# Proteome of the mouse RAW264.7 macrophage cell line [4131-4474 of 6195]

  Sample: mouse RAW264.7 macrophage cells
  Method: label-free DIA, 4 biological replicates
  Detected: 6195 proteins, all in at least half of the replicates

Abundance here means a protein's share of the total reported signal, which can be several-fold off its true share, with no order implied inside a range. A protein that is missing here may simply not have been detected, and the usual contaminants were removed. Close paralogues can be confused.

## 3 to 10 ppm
Lysosomal cobalamin transporter ABCD4 (Abcd4) [O89016]; Acyl-CoA-binding domain-containing protein 6 (Acbd6) [Q9D061]; Beta-actin-like protein 2 (Actbl2) [Q8BFZ3]; Proteasomal ubiquitin receptor ADRM1 (Adrm1) [Q9JKV1]; A-kinase anchor protein 13 (Akap13) [E9Q394]; A-kinase anchor protein 8-like (Akap8l) [Q9R0L7]; Aldo-keto reductase family 1 member C13 (Akr1c13) [Q8VC28]; Alpha-1,3/1,6-mannosyltransferase ALG2 (Alg2) [Q9DBE8].
Probable RNA/DNA demethylase ALKBH6 (Alkbh6) [Q8K2U2]; Alpha-ketoglutarate-dependent dioxygenase alkB homolog 7, mitochondrial (Alkbh7) [Q9D6Z0]; Anaphase-promoting complex subunit 2 (Anapc2) [Q8BZQ7]; Ankyrin repeat and MYND domain-containing protein 2 (Ankmy2) [Q3TPE9]; Serine/threonine-protein phosphatase 6 regulatory ankyrin repeat subunit B (Ankrd44) [B2RXR6]; Ankyrin repeat domain-containing protein 55 (Ankrd55) [Q8BLD6]; Anillin (Anln) [Q8K298]; AP-2 complex subunit sigma (Ap2s1) [P62743].
Cotranscriptional regulator ARB2A (Arb2a) [Q3TNH5]; Arfaptin-2 (Arfip2) [Q8K221]; Rho GTPase-activating protein 12 (Arhgap12) [Q8C0D4]; Rho GTPase-activating protein 5 (Arhgap5) [P97393]; AT-rich interactive domain-containing protein 1B (Arid1b) [E9Q4N7]; AT-rich interactive domain-containing protein 4A (Arid4a) [F8VPQ2]; ADP-ribosylation factor-like protein 11 (Arl11) [Q6P3A9]; ADP-ribosylation factor-like protein 6-interacting protein 1 (Arl6ip1) [Q9JKW0].
Autophagy-related protein 16-1 (Atg16l1) [Q8C0J2]; V-type proton ATPase 116 kDa subunit a 2 (Atp6v0a2) [P15920]; V-type proton ATPase subunit d 2 (Atp6v0d2) [Q80SY3]; Aurora kinase B (Aurkb) [O70126]; Beta-1,4-glucuronyltransferase 1 (B4gat1) [Q8BWP8]; BPTF-associated chromatin complex component 1 (Bacc1) [Q9DCT6]; Bcl-2-binding component 3 (Bbc3) [Q99ML1]; HMG box transcription factor BBX (Bbx) [Q8VBW5].
BCAS3 microtubule associated cell migration factor (Bcas3) [Q8CCN5]; BCL2/adenovirus E1B 19 kDa protein-interacting protein 2 (Bnip2) [O54940]; BCL2/adenovirus E1B 19 kDa protein-interacting protein 3-like (Bnip3l) [Q9Z2F7]; Bromodomain-containing protein 7 (Brd7) [O88665]; Peregrin (Brpf1) [B2RRD7]; BSD domain-containing protein 1 (Bsdc1) [Q80Y55]; Bone marrow stromal antigen 2 (Bst2) [Q8R2Q8]; C2 domain-containing protein 5 (C2cd5) [Q7TPS5].
Splicing factor Cactin (Cactin) [Q9CS00]; CDK2-associated and cullin domain-containing protein 1 (Cacul1) [Q8R0X2]; Probable cysteine--tRNA ligase, mitochondrial (Cars2) [Q8BYM8]; G1/S-specific cyclin-D1 (Ccnd1) [P25322]; Cyclin-H (Ccnh) [Q61458]; Cyclin-Y (Ccny) [Q8BGU5]; Cell surface glycoprotein CD200 receptor 1 (Cd200r1) [Q9ES57]; Ubiquitin-conjugating enzyme E2 R1 (Cdc34) [Q8CFI2].
Cyclin-dependent kinase 7 (Cdk7) [Q03147]; Threonylcarbamoyladenosine tRNA methylthiotransferase (Cdkal1) [Q91WE6]; Cyclin-dependent kinase inhibitor 1B (Cdkn1b) [P46414]; Centrosomal protein of 78 kDa (Cep78) [Q6IRU7]; Ceramide kinase (Cerk) [Q8K4Q7]; Chromodomain-helicase-DNA-binding protein 1-like (Chd1l) [Q9CXF7]; Carbohydrate sulfotransferase 14 (Chst14) [Q80V53]; C-type lectin domain family 5 member A (Clec5a) [Q9R007].
COX assembly mitochondrial protein homolog (Cmc1) [Q9CPZ8]; CCR4-NOT transcription complex subunit 10 (Cnot10) [Q8BH15]; Conserved oligomeric Golgi complex subunit 3 (Cog3) [Q8CI04]; Conserved oligomeric Golgi complex subunit 8 (Cog8) [Q9JJA2]; COMM domain-containing protein 10 (Commd10) [Q8JZY2]; COMM domain-containing protein 7 (Commd7) [Q8BG94]; COP9 signalosome complex subunit 7b (Cops7b) [Q8BV13]; Ubiquinone biosynthesis protein COQ4 homolog, mitochondrial (Coq4) [Q8BGB8].
NADPH-dependent 3-demethoxyubiquinone 3-hydroxylase, mitochondrial (Coq7) [P97478]; Atypical kinase COQ8B, mitochondrial (Coq8b) [Q566J8]; Cytochrome c oxidase subunit 7A2-like, mitochondrial (Cox7a2l) [Q61387]; Cleavage and polyadenylation specificity factor subunit 7 (Cpsf7) [Q8BTV2]; Carnitine O-acetyltransferase (Crat) [P47934]; Casein kinase I isoform delta (Csnk1d/Csnk1e) [Q9DC28]; Casein kinase I isoform gamma-1 (Csnk1g1/Csnk1g3) [Q8BTH8]; Cleavage stimulation factor subunit 2 tau variant (Cstf2t) [Q8C7E9].
Cytochrome b5 reductase 4 (Cyb5r4) [Q3TDX8]; Cytochrome P450 4V2 (Cyp4v2) [Q9DBW0]; Lariat debranching enzyme (Dbr1) [Q923B1]; Dynactin subunit 5 (Dctn5) [Q9QZB9]; Probable ATP-dependent RNA helicase DDX49 (Ddx49) [Q4FZF3]; Peroxisomal 2,4-dienoyl-CoA reductase [(3E)-enoyl-CoA-producing] (Decr2) [Q9WV68]; DEP domain-containing mTOR-interacting protein (Deptor) [Q570Y9]; DNA fragmentation factor subunit alpha (Dffa) [O54786].
Disks large-associated protein 5 (Dlgap5) [Q8K4R9]; DNA replication ATP-dependent helicase/nuclease DNA2 (Dna2) [Q6ZQJ5]; DnaJ homolog subfamily B member 4 (Dnajb4) [Q9D832]; 2-(3-amino-3-carboxypropyl)histidine synthase subunit 1 (Dph1) [Q5NCQ5]; Dipeptidyl peptidase 8 (Dpp8) [Q80YA7]; Protein Dr1 (Dr1) [Q91WV0]; tRNA-dihydrouridine(20) synthase [NAD(P)+]-like (Dus2) [Q9D7B1]; Enoyl-CoA hydratase domain-containing protein 3, mitochondrial (Echdc3) [Q9D7J9].
Histone-lysine N-methyltransferase EHMT2 (Ehmt2) [Q9Z148]; Endonuclease G, mitochondrial (Endog) [O08600]; Erbin (Erbin) [Q80TH2]; Exocyst complex component 2 (Exoc2) [Q9D4H1]; Protein phosphatase EYA3 (Eya3) [P97480]; Oxaloacetate tautomerase Fahd2a, mitochondrial (Fahd2a) [Q3TC72]; Constitutive coactivator of PPAR-gamma-like protein 2 (Fam120c) [Q8C3F2]; Protein FAM76A (Fam76a) [Q922G2].
F-box only protein 22 (Fbxo22) [Q78JE5]; FHF complex subunit HOOK interacting protein 2A (Fhip2a) [Q8CDM8]; Folliculin (Flcn) [Q8QZS3]; Formin-1 (Fmn1) [Q05860]; FAD-dependent oxidoreductase domain-containing protein 1 (Foxred1) [Q3TQB2]; Tyrosine-protein kinase Fyn (Fyn) [P39688]; GRIP and coiled-coil domain-containing protein 2 (Gcc2) [Q8CHG3]; Glutaryl-CoA dehydrogenase, mitochondrial (Gcdh) [Q60759].
Ganglioside-induced differentiation-associated protein 2 (Gdap2) [Q9DBL2]; mRNA export factor GLE1 (Gle1) [Q8R322]; Glycerol-3-phosphate acyltransferase 4 (Gpat4) [Q8K2C8]; GPN-loop GTPase 1 (Gpn1) [Q8VCE2]; GPN-loop GTPase 3 (Gpn3) [Q9D3W4]; Translation factor Guf1, mitochondrial (Guf1) [Q8C3X4]; Histone H2B type 2-E (H2bc21/H2bc26/H2bu2) [Q64524]; HAUS augmin-like complex subunit 5 (Haus5) [Q9D786].
Haloacid dehalogenase-like hydrolase domain-containing protein 3 (Hdhd3) [Q9CYW4]; HEAT repeat-containing protein 5A (Heatr5a) [Q5PRF0]; E3 ubiquitin-protein ligase HERC2 (Herc2) [Q4U2R1]; Hereditary hemochromatosis protein homolog (Hfe) [P70387]; Heparan-alpha-glucosaminide N-acetyltransferase (Hgsnat) [Q3UDW8]; Protein HIRA (Hira) [Q61666]; Helicase-like transcription factor (Hltf) [Q6PCN7]; Iron-sulfur cluster co-chaperone protein HscB (Hscb) [Q8K3A0].
Hydroxysteroid dehydrogenase-like protein 2 (Hsdl2) [Q2TPA8]; Heat shock 70 kDa protein 13 (Hspa13) [Q8BM72]; Protein-S-isoprenylcysteine O-methyltransferase (Icmt) [Q9EQK7]; Intraflagellar transport protein 140 homolog (Ift140) [E9PY46]; Inhibitor of nuclear factor kappa-B kinase subunit epsilon (Ikbke) [Q9R0T8]; Inhibitor of growth protein 5 (Ing5) [Q9D8Y8]; Phosphatidylinositide phosphatase SAC2 (Inpp5f) [Q8CDA1]; Integrator complex subunit 6-like (Ints6l) [Q8BND4].
Importin-13 (Ipo13) [Q8K0C1]; Interleukin-1 receptor-associated kinase 3 (Irak3) [Q8K4B2]; Interferon regulatory factor 8 (Irf8) [P23611]; Iron-sulfur cluster assembly 1 homolog, mitochondrial (Isca1) [Q9D924]; E3 ubiquitin-protein ligase Itchy (Itch) [Q8C863]; T-cell immunomodulatory protein (Itfg1) [Q99KW9]; KICSTOR complex protein ITFG2 (Itfg2) [Q91WI7]; Integrin alpha-5 (Itga5) [P11688].
Integrin alpha-X (Itgax) [Q9QXH4]; Transcription factor Jun (Jun) [P05627]; Histone acetyltransferase KAT7 (Kat7) [Q5SVQ0]; DNA/RNA-binding protein KIN17 (Kin) [Q8K339]; Kelch-like protein 22 (Klhl22) [Q99JN2]; Kelch-like protein 9 (Klhl9) [Q6ZPT1]; Low density lipoprotein receptor adapter protein 1 (Ldlrap1) [Q8C142]; DISP complex protein LRCH3 (Lrch3) [Q8BVU0].
Leucine-rich repeat-containing protein 57 (Lrrc57) [Q9D1G5]; LYR motif-containing protein 2 (Lyrm2) [Q8R033]; Macoilin (Maco1) [Q7TQE6]; Microtubule-associated protein 1 light chain 3 beta (Map1lc3b) [Q9CQV6]; Mitogen-activated protein kinase kinase kinase 5 (Map3k5) [O35099]; Mitogen-activated protein kinase kinase kinase 7 (Map3k7) [Q62073]; Mitogen-activated protein kinase kinase kinase kinase 1 (Map4k1) [P70218]; Mitogen-activated protein kinase kinase kinase kinase 5 (Map4k5) [Q8BPM2].
E3 ubiquitin-protein ligase MARCHF5 (Marchf5) [Q3KNM2]; Metallo-beta-lactamase domain-containing protein 1 (Mblac1) [Q8BWY4]; Mediator of RNA polymerase II transcription subunit 1 (Med1) [Q925J9]; Mediator of RNA polymerase II transcription subunit 18 (Med18) [Q9CZ82]; Mediator of RNA polymerase II transcription subunit 19 (Med19) [Q8C1S0]; Mediator of RNA polymerase II transcription subunit 4 (Med4) [Q9CQA5]; Mediator of RNA polymerase II transcription subunit 7 (Med7) [Q9CZB6]; Mediator of RNA polymerase II transcription subunit 8 (Med8) [Q9D7W5].
Alpha-1,3-mannosyl-glycoprotein 2-beta-N-acetylglucosaminyltransferase (Mgat1) [P27808]; E3 ubiquitin-protein ligase MIB1 (Mib1) [Q80SY4]; Calcium uptake protein 2, mitochondrial (Micu2) [Q8CD10]; Target of rapamycin complex subunit LST8 (Mlst8) [Q9DCJ1]; Methylmalonic aciduria type A homolog, mitochondrial (Mmaa) [Q8C7H1]; Motile sperm domain-containing protein 2 (Mospd2) [Q9CWP6]; Large ribosomal subunit protein uL10m (Mrpl10) [Q3TBW2]; Myocardin-related transcription factor B (Mrtfb) [P59759].
Phosphatidylinositol-3,5-bisphosphate 3-phosphatase MTMR2 (Mtmr2) [Q9Z2D1]; Unconventional myosin-IXa (Myo9a/Myo9b) [Q8C170]; NEDD4-binding protein 2-like 1 (N4bp2l1) [Q3V2Q8]; NADH dehydrogenase [ubiquinone] flavoprotein 3, mitochondrial (Ndufv3) [Q8BK30]; Nuclear envelope integral membrane protein 1 (Nemp1) [Q6ZQE4]; Nuclear factor of activated T-cells 5 (Nfat5) [Q9WV30]; Nuclear transcription factor Y subunit alpha (Nfya) [P23708]; Nuclear transcription factor Y subunit gamma (Nfyc) [P70353].
NACHT, LRR and PYD domains-containing protein 1b allele 1 (Nlrp1b) [Q2LKW6]; Nucleolar protein 12 (Nol12) [Q8BG17]; Nuclear receptor-binding protein (Nrbp1) [Q99J45]; Non-structural maintenance of chromosomes element 3 homolog (Nsmce3) [Q9CPR8]; Iron-sulfur cluster transfer protein NUBPL (Nubpl) [Q9CWD8]; Uridine diphosphate glucose pyrophosphatase NUDT14 (Nudt14) [Q9D142]; Acyl-coenzyme A diphosphatase NUDT19 (Nudt19) [P11930]; ADP-ribose glycohydrolase OARD1 (Oard1) [Q8R5F3].
2'-5'-oligoadenylate synthase 2 (Oas2) [E9Q9A9]; Origin recognition complex subunit 4 (Orc4) [O88708]; Oxysterol-binding protein-related protein 2 (Osbpl2) [Q8BX94]; OTU domain-containing protein 7B (Otud7b) [B2RUR8]; Paladin (Pald1) [P70261]; 4'-phosphopantetheine phosphatase (Pank4) [Q80YV4]; Presenilin-associated rhomboid-like protein, mitochondrial (Parl) [Q5XJY4]; Protein mono-ADP-ribosyltransferase PARP12 (Parp12) [Q8BZ20].
Protein mono-ADP-ribosyltransferase PARP3 (Parp3) [Q3ULW8]; mRNA (2'-O-methyladenosine-N(6)-)-methyltransferase (Pcif1) [P59114]; PCNA-associated factor (Pclaf) [Q9CQX4]; p53 and DNA damage-regulated protein 1 (Pdrg1) [P59048]; Astrocytic phosphoprotein PEA-15 (Pea15) [Q62048]; Protein pelota homolog (Pelo) [Q80X73]; Peroxisomal targeting signal 1 receptor (Pex5) [O09012]; Prefoldin subunit 1 (Pfdn1) [Q9CWM4].
6-phosphofructo-2-kinase/fructose-2,6-bisphosphatase 4 (Pfkfb4) [Q6DTY7]; Phosphorylase b kinase regulatory subunit beta (Phkb) [Q7TSH2]; Phosphatidylinositol 4-phosphate 3-kinase C2 domain-containing subunit alpha (Pik3c2a) [Q61194]; Phosphoinositide 3-kinase regulatory subunit 5 (Pik3r5) [Q5SW28]; Phosphoinositide 3-kinase regulatory subunit 6 (Pik3r6) [Q3U6Q4]; Phosphatidylinositol 4-phosphate 5-kinase type-1 alpha (Pip5k1a) [P70182]; Phosphatidylinositol 4-phosphate 5-kinase type-1 gamma (Pip5k1c) [O70161]; 1-phosphatidylinositol 4,5-bisphosphate phosphodiesterase beta-2 (Plcb2) [A3KGF7].
Pleckstrin homology domain-containing family F member 1 (Plekhf1) [Q3TB82]; Arginine/serine-rich protein PNISR (Pnisr) [A2AJT4]; DNA-directed RNA polymerase II subunit RPB7 (Polr2g) [P62488]; DNA-directed RNA polymerase II subunit GRINL1A (Polr2m) [Q6P6I6]; Liprin-alpha-2 (Ppfia2) [Q8BSS9]; Protoporphyrinogen oxidase (Ppox) [P51175]; cAMP-dependent protein kinase catalytic subunit PRKX (Prkx) [Q922R0]; Protein arginine N-methyltransferase 7 (Prmt7) [Q922X9].
Proline-rich protein 14 (Prr14) [Q7TPN9]; Pentatricopeptide repeat-containing protein 1, mitochondrial (Ptcd1) [Q8C2E4]; Phosphatidylserine synthase 2 (Ptdss2) [Q9Z1X2]; N-acetyltaurine hydrolase (Pter) [Q60866]; Prostaglandin E synthase 2 (Ptges2) [Q8BWM0]; Tyrosine-protein phosphatase non-receptor type 9 (Ptpn9) [O35239]; Receptor-type tyrosine-protein phosphatase epsilon (Ptpre) [P49446]; UPF0461 protein C5orf24 homolog (Q80X32).
Ras-related protein Rab-12 (Rab12) [P35283]; Ras-related protein Rab-24 (Rab24) [P35290]; Rab9 effector protein with kelch motifs (Rabepk) [Q8VCH5]; Rac GTPase-activating protein 1 (Racgap1) [Q9WVM1]; Retinoic acid early-inducible protein 1-alpha (Raet1a) [O08602]; RAF proto-oncogene serine/threonine-protein kinase (Raf1) [Q99N57]; Ran-binding protein 9 (Ranbp9) [P69566]; Retinoblastoma-like protein 1 (Rbl1) [Q64701].
RNA-binding protein 12B-B (Rbm12b2/Rbm12b1) [Q66JV4]; ATP-dependent DNA helicase Q1 (Recql) [Q9Z129]; Receptor expression-enhancing protein 6 (Reep6) [Q9JM62]; Arginine-glutamic acid dipeptide repeats protein (Rere) [Q80TZ9]; Reticulophagy regulator 3 (Retreg3) [Q9CQV4]; Required for excision 1-B domain-containing protein (Rex1bd) [Q9CYZ6]; MHC class II regulatory factor RFX1 (Rfx1) [P48377]; Regulator of G-protein signaling 3 (Rgs3) [Q9DC04].
RAB7A-interacting MON1-CCZ1 complex subunit 1 (Rimoc1) [Q8BR90]; E3 ubiquitin-protein ligase RLIM (Rlim) [Q9WTV7]; E3 ubiquitin-protein ligase RNF123 (Rnf123) [Q5XPI3]; E3 ubiquitin-protein ligase RNF149 (Rnf149) [Q3U2C5]; E3 ubiquitin-protein ligase Rnf220 (Rnf220) [Q6PDX6]; E3 ubiquitin-protein ligase RNF25 (Rnf25) [Q9QZR0]; RNA polymerase II-associated protein 1 (Rpap1) [Q80TE0]; Pseudouridylate synthase RPUSD2 (Rpusd2) [Q149F1].
Ras-responsive element-binding protein 1 (Rreb1) [Q3UH06]; Protein RUFY3 (Rufy3) [Q9D394]; Retinoic acid receptor RXR-beta (Rxrb) [P28704]; SAM and SH3 domain-containing protein 1 (Sash1) [P59808]; Sec1 family domain-containing protein 2 (Scfd2) [Q8BTY8]; Protein SCO2 homolog, mitochondrial (Sco2) [Q8VCL2]; Protein-associating with the carboxyl-terminal domain of ezrin (Scyl3) [Q9DBQ7]; Syndecan-4 (Sdc4) [O35988].
Succinate dehydrogenase [ubiquinone] cytochrome b small subunit, mitochondrial (Sdhd) [Q9CXV1]; SEC14-like protein 1 (Sec14l1) [A8Y5H7]; Selenoprotein K (Selenok) [Q9JLJ1]; O-phosphoseryl-tRNA(Sec) selenium transferase (Sepsecs) [Q6P6M7]; Zinc transporter 6 (Slc30a6) [Q8BJM5]; Acetyl-coenzyme A transporter 1 (Slc33a1) [Q99J27]; Solute carrier family 35 member E1 (Slc35e1) [Q8CD26]; Sarcolemmal membrane-associated protein (Slmap) [Q3URD3].
Mothers against decapentaplegic homolog 5 (Smad5) [P97454]; SWI/SNF-related matrix-associated actin-dependent regulator of chromatin subfamily A containing DEAD/H box 1 (Smarcad1) [Q04692]; Structural maintenance of chromosomes protein 5 (Smc5) [Q8CG46]; Structural maintenance of chromosomes protein 6 (Smc6) [Q924W5]; Serine/threonine-protein kinase SMG1 (Smg1) [Q8BKX6]; Synaptosomal-associated protein 47 (Snap47) [Q8R570]; SNARE-associated protein Snapin (Snapin) [Q9Z266]; U4/U6.U5 small nuclear ribonucleoprotein 27 kDa protein (Snrnp27) [Q8K194].
Protein SPT2 homolog (Spty2d1) [Q68FG3]; Type 2 lactosamine alpha-2,3-sialyltransferase (St3gal6) [Q8VIB3]; Signal transducing adapter molecule 1 (Stam) [P70297]; STAM-binding protein (Stambp) [Q9CQ26]; AMSH-like protease (Stambpl1) [Q76N33]; STING ER exit protein (Steep1) [Q8VDP2]; Serine/threonine-protein kinase 38-like (Stk38l) [Q7TSE6]; Syntaxin-18 (Stx18) [Q8VDS8].
Syntaxin-2 (Stx2) [Q00262]; Syntaxin-3 (Stx3) [Q64704]; Syntaxin-6 (Stx6) [Q9JKK1]; Sin3 histone deacetylase corepressor complex component SDS3 (Suds3) [Q8BR65]; Synapse-associated protein 1 (Syap1) [Q9D5V6]; Synergin gamma (Synrg) [Q5SV85]; TGF-beta-activated kinase 1 and MAP3K7-binding protein 2 (Tab2) [Q99K90]; Transcription initiation factor TFIID subunit 6 (Taf6) [Q62311].
Serine/threonine-protein kinase TAO1 (Taok1) [Q5F2E8]; Transmembrane anterior posterior transformation protein 1 (Tapt1) [Q4VBD2]; Tax1-binding protein 1 homolog (Tax1bp1) [Q3UKC1]; TBC1 domain family member 13 (Tbc1d13) [Q8R3D1]; Tubulin-specific chaperone cofactor E-like protein (Tbcel) [Q8C5W3]; G/T mismatch-specific thymine DNA glycosylase (Tdg) [P56581]; Tudor domain-containing protein 7 (Tdrd7) [Q8K1H1]; Terminal nucleotidyltransferase 4B (Tent4b) [Q68ED3].
Dimethyladenosine transferase 1, mitochondrial (Tfb1m) [Q8JZM0]; Serine/threonine-protein kinase tousled-like 2 (Tlk2) [O55047]; Transmembrane protein 135 (Tmem135) [Q9CYV5]; Protein kish-A (Tmem167a) [Q9CR64]; Transmembrane protein 176B (Tmem176b) [Q9R1Q6]; Transmembrane protein 205 (Tmem205) [Q91XE8]; Thioredoxin-related transmembrane protein 4 (Tmx4) [Q8C0L0]; Transportin-2 (Tnpo2) [Q99LG2].
Torsin-1A (Tor1a) [Q9ER39]; Targeting protein for Xklp2 (Tpx2) [A2APB8]; Trafficking protein particle complex subunit 11 (Trappc11) [B2RXC1]; Transcription intermediary factor 1-alpha (Trim24) [Q64127]; TRIO and F-actin-binding protein (Triobp) [Q99KW3]; Transformation/transcription domain-associated protein (Trrap) [Q80YV3]; Pseudouridylate synthase TRUB1 (Trub1) [Q8C0D0]; Gamma-tubulin complex component 4 (Tubgcp4) [Q9D4F8].
Gamma-tubulin complex component 6 (Tubgcp6) [G5E8P0]; Non-receptor tyrosine-protein kinase TYK2 (Tyk2) [Q9R117]; Ubiquitin-associated protein 1 (Ubap1) [Q8BH48]; Ubiquitin-conjugating enzyme E2 J1 (Ube2j1) [Q9JJZ4]; Ubiquitin-conjugating enzyme E2 S (Ube2s) [Q921J4]; E3 ubiquitin-protein ligase UBR1 (Ubr1) [O70481]; Nucleolar pre-ribosomal-associated protein 1 (Urb1) [Q571H0]; Upstream stimulatory factor 1 (Usf1) [Q61069].
Vitamin K epoxide reductase complex subunit 1-like protein 1 (Vkorc1l1) [Q6TEK5]; Vacuolar protein sorting-associated protein 8 homolog (Vps8) [Q0P5W1]; WW domain-containing adapter protein with coiled-coil (Wac) [Q924H7]; Actin nucleation-promoting factor WASL (Wasl) [Q91YD9]; WD repeat-containing protein 11 (Wdr11) [Q8K1X1]; WD repeat-containing protein 13 (Wdr13) [Q91V09]; tRNA (guanine-N(7)-)-methyltransferase non-catalytic subunit WDR4 (Wdr4) [Q9EP82]; WD repeat domain phosphoinositide-interacting protein 4 (Wdr45) [Q91VM3].
tRNA (34-2'-O)-methyltransferase regulator WDR6 (Wdr6) [Q99ME2]; Integrator complex assembly factor WDR73 (Wdr73) [Q9CWR1]; WD repeat-containing protein 75 (Wdr75) [Q3U821]; WD repeat-containing protein 76 (Wdr76) [A6PWY4]; Protein wntless homolog (Wls) [Q6DID7]; NEDD4-like E3 ubiquitin-protein ligase WWP2 (Wwp2) [Q9DBH0]; Xylulose kinase (Xylb) [Q3TNA1]; YEATS domain-containing protein 4 (Yeats4) [Q9CR11].
YTH domain-containing family protein 1 (Ythdf1) [P59326]; Zinc finger CCHC-type and RNA-binding motif-containing protein 1 (Zcrb1) [Q9CZ96]; Palmitoyltransferase ZDHHC21 (Zdhhc21) [Q9D270]; Palmitoyltransferase ZDHHC5 (Zdhhc5) [Q8VDZ4]; AN1-type zinc finger protein 2B (Zfand2b) [Q91X58]; AN1-type zinc finger protein 6 (Zfand6) [Q9DCH6]; Zinc finger X-chromosomal protein (Zfx) [P17012]; Protein zwilch homolog (Zwilch) [Q8R060].